== Chlamydomonas reinhardtii CHLRE_10g418450v5 – Uncharacterized protein ==

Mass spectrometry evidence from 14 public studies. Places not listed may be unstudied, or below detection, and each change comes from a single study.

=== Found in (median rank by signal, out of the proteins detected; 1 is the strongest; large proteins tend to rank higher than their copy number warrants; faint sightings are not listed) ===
- cultured cells — #920 of 2900 (12 studies, middle half 530 to 1200)

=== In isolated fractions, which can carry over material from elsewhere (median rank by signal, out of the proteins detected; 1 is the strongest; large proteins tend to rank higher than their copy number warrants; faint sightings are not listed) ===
- cultured cells, mitochondria — #150 of 600 (1 study)
- cultured cells, thylakoid membranes — #240 of 1300 (1 study)